PP_3232 Acetyltransferase, GNAT family in Pseudomonas putida

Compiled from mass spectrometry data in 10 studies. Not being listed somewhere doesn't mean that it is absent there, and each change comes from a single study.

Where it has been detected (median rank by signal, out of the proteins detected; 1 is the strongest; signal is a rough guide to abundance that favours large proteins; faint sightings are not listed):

  cultured cells	rank 790 of 2000 (9 studies, middle half 670 to 950)

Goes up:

  fleQ deletion vs parent strain, in engineered Pseudomonas putida KT2440 strain 2162 cells: 2.9× (n=4)
  gacA deletion vs parent strain, in engineered Pseudomonas putida KT2440 strain 2162 cells: 5.4× (n=4)
  evolved strain LSM1 vs parental strain JE3692, both in high sugar mixture medium, in cells of engineered Pseudomonas putida KT2440 strains: 2.8× (n=4)
  24 h vs 8 h in deepwell plates, in Pseudomonas putida KT2440 engineered strain 2595: 1.9× (n=3)
  48 h vs 8 h in deepwell plates, in Pseudomonas putida KT2440 engineered strain 2595: 2.3× (n=3)
  24 h vs 8 h in tubes, in Pseudomonas putida KT2440 engineered strain 2595: 3.9× (n=3)
  48 h vs 8 h in tubes, in Pseudomonas putida KT2440 engineered strain 2595: 5.2× (n=3)

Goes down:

  isoprenol vs no isoprenol, in Pseudomonas putida KT2440 strain HGL0496 cultured in M9 glucose medium: 4.6× (n=3)
  isoprenol vs no isoprenol, in Pseudomonas putida KT2440 strain HGL0500 cultured in M9 glucose medium: 4.1× (n=3)
  isoprenol vs no isoprenol, in Pseudomonas putida KT2440 strain HGL0640 cultured in M9 glucose medium: 11× (n=3)
  acetate vs glucose as carbon source, in Pseudomonas putida KT2440 wild-type strain cultures: 2.1× (n=3)
  1 g/L isoprenol vs glucose, in Pseudomonas putida KT2440 wild-type cells carrying plasmid pTE518: 4× (n=2)